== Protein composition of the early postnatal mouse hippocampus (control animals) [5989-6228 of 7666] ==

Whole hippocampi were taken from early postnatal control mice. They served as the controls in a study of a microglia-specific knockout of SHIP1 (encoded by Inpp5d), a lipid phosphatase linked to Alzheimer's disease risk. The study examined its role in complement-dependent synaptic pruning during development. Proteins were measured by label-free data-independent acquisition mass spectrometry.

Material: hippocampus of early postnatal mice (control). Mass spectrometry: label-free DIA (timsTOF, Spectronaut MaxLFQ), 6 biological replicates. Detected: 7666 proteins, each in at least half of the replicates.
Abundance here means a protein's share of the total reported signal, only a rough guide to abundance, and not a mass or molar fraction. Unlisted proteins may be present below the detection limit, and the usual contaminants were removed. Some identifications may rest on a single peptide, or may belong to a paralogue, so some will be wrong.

- Msl1	3.5 ppm
- Atf2	3.5 ppm
- Yap1	3.5 ppm
- Foxj3	3.5 ppm
- Rassf2	3.5 ppm
- Clmp	3.4 ppm
- Dvl1	3.4 ppm
- Pou3f3	3.4 ppm
- Aup1	3.4 ppm
- Rabl3	3.4 ppm
- Flnc	3.4 ppm
- Rbmx	3.4 ppm
- Unkl	3.4 ppm
- Meaf6	3.4 ppm
- Yipf5	3.4 ppm
- Myo1e	3.4 ppm
- Vstm2b	3.4 ppm
- Cradd	3.4 ppm
- Thbs4	3.4 ppm
- Zdhhc6	3.4 ppm
- Ints4	3.4 ppm
- Galnt18	3.4 ppm
- Mrpl33	3.4 ppm
- Stk38l	3.4 ppm
- Nelfe	3.4 ppm
- Ripor2	3.4 ppm
- Fhip2b	3.4 ppm
- Cbln4	3.4 ppm
- Large1	3.4 ppm
- Q3TQI7, Splicing factor C9orf78 homolog	3.4 ppm
- Nhp2	3.4 ppm
- Mrpl20	3.4 ppm
- Napepld	3.4 ppm
- Cmtm4	3.4 ppm
- Ppp1r3d	3.4 ppm
- Prorsd1	3.4 ppm
- Tmem126b	3.4 ppm
- Khdrbs2	3.4 ppm
- Clcn2	3.4 ppm
- Nipa1	3.3 ppm
- Phax	3.3 ppm
- Ulk2	3.3 ppm
- Slc25a19	3.3 ppm
- Chmp1b1	3.3 ppm
- Mtif3	3.3 ppm
- Plppr5	3.3 ppm
- Lypd6	3.3 ppm
- Dusp15	3.3 ppm
- Neurl4	3.3 ppm
- Camta2	3.3 ppm
- Serhl	3.3 ppm
- Ccdc91	3.3 ppm
- Dcun1d5	3.3 ppm
- Pyurf	3.3 ppm
- Gtf2e1	3.3 ppm
- Zdhhc21	3.3 ppm
- Sh3rf1	3.3 ppm
- Arhgef25	3.3 ppm
- Wtap	3.3 ppm
- Yrdc	3.3 ppm
- Lmf1	3.3 ppm
- Fcgrt	3.3 ppm
- Cstpp1	3.3 ppm
- Cwc15	3.3 ppm
- Pomk	3.3 ppm
- Zcchc17	3.3 ppm
- Ldlr	3.3 ppm
- Ubr7	3.3 ppm
- Cacul1	3.3 ppm
- Itfg2	3.3 ppm
- Abtb2	3.3 ppm
- Crppa	3.2 ppm
- Mrpl35	3.2 ppm
- Heca	3.2 ppm
- Kptn	3.2 ppm
- Ears2	3.2 ppm
- Pxdn	3.2 ppm
- Ttyh2	3.2 ppm
- Mmd2	3.2 ppm
- Pus7	3.2 ppm
- Wiz	3.2 ppm
- Adgre5	3.2 ppm
- Lmln	3.2 ppm
- Zmat2	3.2 ppm
- Eif2ak2	3.2 ppm
- Mbd2	3.2 ppm
- Sidt2	3.2 ppm
- Cc2d1b	3.2 ppm
- Pet117	3.2 ppm
- Aspa	3.2 ppm
- Dlg5	3.2 ppm
- Pold2	3.2 ppm
- Ep400	3.2 ppm
- Arhgap25	3.2 ppm
- Gng13	3.2 ppm
- Ptpn3	3.2 ppm
- Adgra1	3.2 ppm
- Abhd13	3.2 ppm
- Cntnap3	3.2 ppm
- Nosip	3.2 ppm
- Ccnt1	3.2 ppm
- Rbm27	3.2 ppm
- Tmem115	3.2 ppm
- Camk1g	3.2 ppm
- Tsr1	3.2 ppm
- Usp33	3.2 ppm
- Morf4l1	3.2 ppm
- Ighg2c	3.2 ppm
- Gpat4	3.2 ppm
- Zdhhc2	3.2 ppm
- Arhgef40	3.2 ppm
- Clec16a	3.2 ppm
- Sstr2	3.2 ppm
- Cdr2l	3.1 ppm
- Smarcad1	3.1 ppm
- Dcaf1	3.1 ppm
- Mrps18a	3.1 ppm
- Kctd5	3.1 ppm
- Mrtfa	3.1 ppm
- Spred3	3.1 ppm
- Rnf10	3.1 ppm
- Elovl4	3.1 ppm
- Ptgr1	3.1 ppm
- Tm9sf1	3.1 ppm
- Trim35	3.1 ppm
- Ascc2	3.1 ppm
- Zfand2b	3.1 ppm
- Vamp8	3.1 ppm
- Tlcd4	3.1 ppm
- Pwp1	3.1 ppm
- Gmeb2	3.1 ppm
- Hacl1	3.1 ppm
- Shisa4	3.1 ppm
- Slc14a1	3.1 ppm
- Foxo1	3.1 ppm
- Rai14	3.1 ppm
- Leo1	3.1 ppm
- Dhx8	3.1 ppm
- Wdr70	3.1 ppm
- Fem1b	3.1 ppm
- Uhrf2	3.1 ppm
- Gstt1	3.1 ppm
- Zfx	3.1 ppm
- Malsu1	3.1 ppm
- Atg13	3 ppm
- Aifm3	3 ppm
- Papola	3 ppm
- Ring1	3 ppm
- Slc25a42	3 ppm
- Lipa	3 ppm
- Pnisr	3 ppm
- Galt	3 ppm
- Sgf29	3 ppm
- Sra1	3 ppm
- Icam1	3 ppm
- Znf385a	3 ppm
- Tmem41b	3 ppm
- Slc7a2	3 ppm
- Stom	3 ppm
- S100a6	3 ppm
- Szrd1	3 ppm
- Pknox2	3 ppm
- Tbc1d19	3 ppm
- Serinc5	3 ppm
- Hat1	3 ppm
- Cln8	3 ppm
- Q80X32, UPF0461 protein C5orf24 homolog	3 ppm
- Trir	3 ppm
- Ankrd29	3 ppm
- Srek1	3 ppm
- Ift70b	3 ppm
- Cisd3	3 ppm
- Ggt5	3 ppm
- Ip6k2	3 ppm
- Dbndd1	3 ppm
- Med10	3 ppm
- Phc2	2.9 ppm
- Zfp37	2.9 ppm
- Lamtor4	2.9 ppm
- Ssh3	2.9 ppm
- Atp11c	2.9 ppm
- Mrc2	2.9 ppm
- Atg2a	2.9 ppm
- Pmch	2.9 ppm
- Cdk12	2.9 ppm
- Nbdy	2.9 ppm
- Siae	2.9 ppm
- Mon1a	2.9 ppm
- Cdc42ep1	2.9 ppm
- Smarcc1	2.9 ppm
- Cemip2	2.9 ppm
- Jam3	2.9 ppm
- Tcea2	2.9 ppm
- Emc9	2.9 ppm
- Zcchc18	2.9 ppm
- Afap1l2	2.9 ppm
- Triap1	2.9 ppm
- Slc35g2	2.9 ppm
- Arhgap18	2.9 ppm
- Rrp9	2.9 ppm
- Maneal	2.9 ppm
- Sfr1	2.9 ppm
- Frmd5	2.9 ppm
- Ints7	2.9 ppm
- Terf2	2.9 ppm
- Tubg2	2.9 ppm
- Cd180	2.9 ppm
- Zc3h18	2.9 ppm
- Abcc8	2.9 ppm
- Ndor1	2.9 ppm
- Ndufaf8	2.8 ppm
- Sigmar1	2.8 ppm
- Tp53bp2	2.8 ppm
- St6galnac5	2.8 ppm
- Ubald1	2.8 ppm
- Ndufaf6	2.8 ppm
- Prkd1	2.8 ppm
- Bloc1s2	2.8 ppm
- Amn1	2.8 ppm
- Palld	2.8 ppm
- Klhdc4	2.8 ppm
- Mpped2	2.8 ppm
- Mul1	2.8 ppm
- Tlk2	2.8 ppm
- Dpcd	2.8 ppm
- Epb41l5	2.8 ppm
- Cant1	2.8 ppm, seen in 5 of 6
- Txndc16	2.8 ppm
- Bgn	2.8 ppm
- Supt7l	2.8 ppm
- Med14	2.8 ppm
- Tmem198	2.8 ppm
- Gm884	2.8 ppm, seen in 4 of 6
- Stag1	2.8 ppm
- Dhx32	2.8 ppm
- Bmp2k	2.8 ppm
- Tdrp	2.8 ppm
- Wapl	2.8 ppm
- Slc25a53	2.8 ppm
- Marchf1	2.8 ppm